**LOC103636016, Carbamoyl-phosphate synthase large chain chloroplastic in Zea mays**

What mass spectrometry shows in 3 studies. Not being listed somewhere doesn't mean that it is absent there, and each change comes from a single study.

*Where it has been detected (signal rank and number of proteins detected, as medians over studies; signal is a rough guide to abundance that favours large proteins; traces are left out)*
  leaf	#380 of 1400 (2 studies, 260 to 500)
  root	#630 of 1000 (1 study)

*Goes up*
  leaves of drought-sensitive popcorn inbred line L61 (Zea mays var. everta) | water stress vs well-watered | 2.7-fold (n=3)